Title: Protein RER1 (Rer1) in Drosophila melanogaster

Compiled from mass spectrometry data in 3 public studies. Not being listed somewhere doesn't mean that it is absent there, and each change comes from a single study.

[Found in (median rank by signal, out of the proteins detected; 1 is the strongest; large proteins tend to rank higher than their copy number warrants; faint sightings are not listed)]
  midgut	#900 of 2400 (1 study)
  testis	#1600 of 5700 (1 study)

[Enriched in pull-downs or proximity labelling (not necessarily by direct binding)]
  active TurboID-Rab2 Q65L vs inactive TurboID-Rab2 S20N — streptavidin pull-downs of biotinylated proteins from flies with pan-neuronal expression of TurboID-Rab2 — 4.2x (n=4)